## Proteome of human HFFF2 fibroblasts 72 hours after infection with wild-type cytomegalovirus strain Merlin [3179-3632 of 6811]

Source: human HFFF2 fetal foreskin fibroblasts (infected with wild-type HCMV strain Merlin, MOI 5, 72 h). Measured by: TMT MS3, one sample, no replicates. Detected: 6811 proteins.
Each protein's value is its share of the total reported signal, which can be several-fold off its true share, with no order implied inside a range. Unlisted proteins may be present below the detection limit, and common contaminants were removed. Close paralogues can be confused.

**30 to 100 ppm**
AAMDC [Q9H7C9]; AAMP [Q13685]; AASS [Q9UDR5]; ACADSB [P45954]; ACOT13 [Q9NPJ3]; ACOT2 [P49753]; ACOX3 [O15254]; ACP1 [P24666]; ACYP2 [P14621]; ADPGK [Q9BRR6]; AEBP1 [Q8IUX7].
AFTPH [Q6ULP2]; AGO3 [Q9H9G7]; AKAP1 [Q92667]; AKAP8 [O43823]; AKT1S1 [Q96B36]; ANKRD50 [Q9ULJ7]; ANKZF1 [Q9H8Y5]; ANO6 [Q4KMQ2]; APOOL [Q6UXV4]; APP [P05067]; ARHGAP12 [Q8IWW6].
ARHGAP5 [Q13017]; ARID1B [Q8NFD5]; ARIH1 [Q9Y4X5]; ARL6IP1 [Q15041]; ARL6IP4 [Q66PJ3]; ARMC1 [Q9NVT9]; ARRB1 [P49407]; ARRB2 [P32121]; ASAP1 [Q9ULH1]; ASAP2 [O43150]; ASL [P04424].
ATAD2 [Q6PL18]; ATF2 [P15336]; ATG12 [O94817]; ATG3 [Q9NT62]; ATG5 [Q9H1Y0]; ATN1 [P54259]; ATP5MC1 [P05496]; B3GLCT [Q6Y288]; BABAM1 [Q9NWV8]; BCAR3 [O75815]; BCAS3 [Q9H6U6].
BCAT1 [P54687]; BIN3 [Q9NQY0]; BMP2K [Q9NSY1]; BNIP2 [Q12982]; BRAP [Q7Z569]; BRCC3 [P46736]; BRK1 [Q8WUW1]; BUD31 [P41223]; C1orf50 [Q9BV19]; CAB39L [Q9H9S4]; CARS2 [Q9HA77].
CBX8 [Q9HC52]; CC2D1B [Q5T0F9]; CCDC12 [Q8WUD4]; CCDC25 [Q86WR0]; CCDC43 [Q96MW1]; CCDC91 [Q7Z6B0]; CCNT1 [O60563]; CD59 [P13987]; CDK9 [P50750]; CEMIP [Q8WUJ3]; CENPV [Q7Z7K6].
CETN2 [P41208]; CHAF1A [Q13111]; CIAO1 [O76071]; CLPTM1L [Q96KA5]; CMBL [Q96DG6]; CNNM4 [Q6P4Q7]; COG6 [Q9Y2V7]; COL14A1 [Q05707]; COMMD2 [Q86X83]; COX17 [Q14061]; CPM [P14384].
CPQ [Q9Y646]; CRYZL1 [O95825]; CSTF1 [Q05048]; CVC1 [Q6SW50] from Human cytomegalovirus; CWC27 [Q6UX04]; CWF19L1 [Q69YN2]; CYP27A1 [Q02318]; DAPK3 [O43293]; DCAF13 [Q9NV06]; DCK [P27707]; DCLK1 [O15075].
DDX47 [Q9H0S4]; DECR2 [Q9NUI1]; DENND4A [Q7Z401]; DFFA [O00273]; DIP2A [Q14689]; DIPK2A [Q8NDZ4]; DNAAF10 [Q96MX6]; DNAAF5 [Q86Y56]; DNAJB6 [O75190]; DNAJC5 [Q9H3Z4]; DNAJC6 [O75061].
DNASE2 [O00115]; DNM1 [Q05193]; DTX3L [Q8TDB6]; DUT [P33316]; DVL2 [O14641]; EARS2 [Q5JPH6]; EFR3A [Q14156]; ELP3 [Q9H9T3]; EMC2 [Q15006]; EML3 [Q32P44]; ENY2 [Q9NPA8].
EPS8 [Q12929]; ERCC3 [P19447]; EXOSC3 [Q9NQT5]; EXOSC6 [Q5RKV6]; EXOSC8 [Q96B26]; FAM3A [P98173]; FAM83G [A6ND36]; FBLN2 [P98095]; FBXL20 [Q96IG2]; FHIP2A [Q5W0V3]; FHL3 [Q13643].
FKBP1A [P62942]; FLAD1 [Q8NFF5]; FMC1 [Q96HJ9]; FMR1 [Q06787]; FNBP1 [Q96RU3]; FOSL2 [P15408]; FOXK1 [P85037]; FSTL1 [Q12841]; FUT8 [Q9BYC5]; GAA [P10253]; GATB [O75879].
GCDH [Q92947]; GCLM [P48507]; GDAP2 [Q9NXN4]; GDF15 [Q99988]; GFM2 [Q969S9]; GGA3 [Q9NZ52]; GLCE [O94923]; GLTP [Q9NZD2]; GNA11 [P29992]; GNB2 [P62879]; GNPDA2 [Q8TDQ7].
GOLM2 [Q6P4E1]; GOLPH3 [Q9H4A6]; GPR108 [Q9NPR9]; GPR180 [Q86V85]; GPT2 [Q8TD30]; GTF2A2 [P52657]; GTF3C3 [Q9Y5Q9]; HAT1 [O14929]; HAUS6 [Q7Z4H7]; HEATR5A [Q86XA9]; HEATR5B [Q9P2D3].
HEBP2 [Q9Y5Z4]; HERC1 [Q15751]; HEXIM1 [O94992]; HIBADH [P31937]; HINT2 [Q9BX68]; HLA-A [P04439]; HLA-B [P01889]; HSDL1 [Q3SXM5]; IGFBP7 [Q16270]; IMP4 [Q96G21]; INPP5F [Q9Y2H2].
IREB2 [P48200]; ITFG1 [Q8TB96]; ITPRIP [Q8IWB1]; JAK1 [P23458]; JMJD6 [Q6NYC1]; JUN [P05412]; KDM3A [Q9Y4C1]; KIAA1191 [Q96A73]; KIDINS220 [Q9ULH0]; KIF23 [Q02241]; KIN [O60870].
KLC2 [Q9H0B6]; LDLR [P01130]; LIG4 [P49917]; LIMCH1 [Q9UPQ0]; LIPA [P38571]; LMBRD2 [Q68DH5]; LPCAT2 [Q7L5N7]; LPIN2 [Q92539]; LRRC57 [Q8N9N7]; LRRC8A [Q8IWT6]; LRSAM1 [Q6UWE0].
LTBR [P36941]; LYPLA1 [O75608]; MAP4K3 [Q8IVH8]; MAP4K5 [Q9Y4K4]; MAPK14 [Q16539]; MAPK7 [Q13164]; MAVS [Q7Z434]; MCRIP1 [C9JLW8]; MCUB [Q9NWR8]; MEAK7 [Q6P9B6]; MED24 [O75448].
MED4 [Q9NPJ6]; MEPCE [Q7L2J0]; MFAP1 [P55081]; MFF [Q9GZY8]; MKLN1 [Q9UL63]; MORF4L1 [Q9UBU8]; MPI [P34949]; MRI1 [Q9BV20]; MRM1 [Q6IN84]; MRPL24 [Q96A35]; MRPL30 [Q8TCC3].
MRPL4 [Q9BYD3]; MRPL44 [Q9H9J2]; MRPL50 [Q8N5N7]; MRPL53 [Q96EL3]; MRPS12 [O15235]; MRPS15 [P82914]; MRPS16 [Q9Y3D3]; MRPS30 [Q9NP92]; MRPS35 [P82673]; MRTFA [Q969V6]; MSI2 [Q96DH6].
MTA1 [Q13330]; MTIF2 [P46199]; MTM1 [Q13496]; MTMR12 [Q9C0I1]; MYH3 [P11055]; NAB2 [Q15742]; NARS2 [Q96I59]; NCAM1 [P13591]; NCBP3 [Q53F19]; NCOA3 [Q9Y6Q9]; NDUFA13 [Q9P0J0].
NDUFA3 [O95167]; NDUFA4 [O00483]; NDUFA5 [Q16718]; NDUFS6 [O75380]; NDUFS7 [O75251]; NDUFS8 [O00217]; NEK7 [Q8TDX7]; NENF [Q9UMX5]; NFAT5 [O94916]; NFU1 [Q9UMS0]; NFX1 [Q12986].
NKIRAS2 [Q9NYR9]; NLN [Q9BYT8]; NMES1 [Q9C002]; NMRAL1 [Q9HBL8]; NOL11 [Q9H8H0]; NOL7 [Q9UMY1]; NPC2 [P61916]; NPTN [Q9Y639]; NR3C1 [P04150]; NRBF2 [Q96F24]; NRP1 [O14786].
NSMCE3 [Q96MG7]; NT5DC2 [Q9H857]; NTAN1 [Q96AB6]; NUDCD3 [Q8IVD9]; ODR4 [Q5SWX8]; ORC1 [Q13415]; OSGEP [Q9NPF4]; OTUD4 [Q01804]; OTULIN [Q96BN8]; OXA1L [Q15070]; PAAF1 [Q9BRP4].
PABPC4L [P0CB38]; PALS1 [Q8N3R9]; PARG [Q86W56]; PCCB [P05166]; PEX11B [O96011]; PHF2 [O75151]; PI4KB [Q9UBF8]; PIK3R1 [P27986]; PIKFYVE [Q9Y2I7]; PIP4K2C [Q8TBX8]; PIR [O00625].
PKN1 [Q16512]; PLAU [P00749]; PLPP3 [O14495]; PNISR [Q8TF01]; PNPO [Q9NVS9]; POLDIP2 [Q9Y2S7]; POLR1C [O15160]; POLR2J [P52435]; POLR3B [Q9NW08]; POLRMT [O00411]; PPIC [P45877].
PPIE [Q9UNP9]; PPIL3 [Q9H2H8]; PPP2R5D [Q14738]; PPP3CB [P16298]; PPP3R1 [P63098]; PPP4R3A [Q6IN85]; PQBP1 [O60828]; PRIM1 [P49642]; PRIM2 [P49643]; PRKAG2 [Q9UGJ0]; PRKRIP1 [Q9H875].
PRNP [P04156]; PSMB4 [P28070]; PTGES2 [Q9H7Z7]; PTGFRN [Q9P2B2]; PTRHD1 [Q6GMV3]; QDPR [P09417]; QPRT [Q15274]; QSOX2 [Q6ZRP7]; RAB12 [Q6IQ22]; RAB32 [Q13637]; RAB3B [P20337].
RAB9A [P51151]; RABGAP1 [Q9Y3P9]; RAF1 [P04049]; RASA3 [Q14644]; RBM3 [P98179]; RBM42 [Q9BTD8]; RBPMS [Q93062]; RCC1 [P18754]; RCN3 [Q96D15]; RDH11 [Q8TC12]; RIC8B [Q9NVN3].
RIOK1 [Q9BRS2]; RIOK3 [O14730]; RMC1 [Q96DM3]; RNF149 [Q8NC42]; RNPS1 [Q15287]; RPL37 [P61927]; RRP8 [O43159]; RTCA [O00442]; S100A16 [Q96FQ6]; S100A2 [P29034]; S100A3 [P33764].
SAP30 [O75446]; SAP30BP [Q9UHR5]; SAR1B [Q9Y6B6]; SBF1 [O95248]; SCAF1 [Q9H7N4]; SCAF8 [Q9UPN6]; SCARB1 [Q8WTV0]; SDE2 [Q6IQ49]; SEC14L2 [O76054]; SEH1L [Q96EE3]; SEPHS1 [P49903].
SEPTIN8 [Q92599]; SFSWAP [Q12872]; SGO2 [Q562F6]; SGSH [P51688]; SH3BP1 [Q9Y3L3]; SH3BP4 [Q9P0V3]; SH3PXD2A [Q5TCZ1]; SHC1 [P29353]; SIK3 [Q9Y2K2]; SIRT5 [Q9NXA8]; SLC12A6 [Q9UHW9].
SLC25A22 [Q9H936]; SLC25A4 [P12235]; SLC39A14 [Q15043]; SLC4A7 [Q9Y6M7]; SMAD4 [Q13485]; SMARCAD1 [Q9H4L7]; SMARCAL1 [Q9NZC9]; SMARCB1 [Q12824]; SNF8 [Q96H20]; SNRNP27 [Q8WVK2]; SNX4 [O95219].
SOAT1 [P35610]; SPAST [Q9UBP0]; SPTB [P11277]; SREK1 [Q8WXA9]; SRFBP1 [Q8NEF9]; STAT2 [P52630]; STIM2 [Q9P246]; STING1 [Q86WV6]; STK26 [Q9P289]; STK3 [Q13188]; STRBP [Q96SI9].
STRIP1 [Q5VSL9]; STRN3 [Q13033]; STX3 [Q13277]; SUMF2 [Q8NBJ7]; SUMO3 [P55854]; SUN2 [Q9UH99]; SURF4 [O15260]; SUZ12 [Q15022]; SYNJ2 [O15056]; SYNPO [Q8N3V7]; TAB1 [Q15750].
TAF6 [P49848]; TAP2 [Q03519]; TAPBP [O15533]; TARBP2 [Q15633]; TARS3 [A2RTX5]; TATDN1 [Q6P1N9]; TBC1D2 [Q9BYX2]; TBC1D24 [Q9ULP9]; TBCEL [Q5QJ74]; TEX2 [Q8IWB9]; TFB2M [Q9H5Q4].
TGFB1 [P01137]; TIMP1 [P01033]; TJAP1 [Q5JTD0]; TLE1 [Q04724]; TMA7 [Q9Y2S6]; TMEM11 [P17152]; TMEM131 [Q92545]; TMEM165 [Q9HC07]; TMEM201 [Q5SNT2]; TMEM87A [Q8NBN3]; TOR4A [Q9NXH8].
TP53BP2 [Q13625]; TRA2A [Q13595]; TRAF2 [Q12933]; TRAFD1 [O14545]; TRAPPC12 [Q8WVT3]; TRIM5 [Q9C035]; TRMT1 [Q9NXH9]; TRUB1 [Q8WWH5]; TSN [Q15631]; TSPO [P30536]; TSPYL1 [Q9H0U9].
TTC13 [Q8NBP0]; TTC39C [Q8N584]; TTN [Q8WZ42]; TTPAL [Q9BTX7]; TXNDC11 [Q6PKC3]; TXNDC9 [O14530]; TXNRD2 [Q9NNW7]; TYMP [P19971]; UBE2E1 [P51965]; UBE2T [Q9NPD8]; UBQLN1 [Q9UMX0].
UBR3 [Q6ZT12]; UBR7 [Q8N806]; UBXN7 [O94888]; UL146 [F5HBX1] from Human cytomegalovirus; UL23 [F5HDM3] from Human cytomegalovirus; UL26 [F5HGG3] from Human cytomegalovirus; UL40 [Q6SW92] from Human cytomegalovirus; UL76 [Q6SW66] from Human cytomegalovirus; UNK [Q9C0B0]; UPF3A [Q9H1J1]; UQCC2 [Q9BRT2].
US23 [F5HAZ3] from Human cytomegalovirus; US30 [F5HB41] from Human cytomegalovirus; US6 [Q6SW00] from Human cytomegalovirus; USP36 [Q9P275]; VPS26B [Q4G0F5]; VPS37A [Q8NEZ2]; VPS8 [Q8N3P4]; WDR55 [Q9H6Y2]; WDR6 [Q9NNW5]; WLS [Q5T9L3]; ZC3HC1 [Q86WB0].
ZFC3H1 [O60293]; ZMYND8 [Q9ULU4]; ZNF830 [Q96NB3].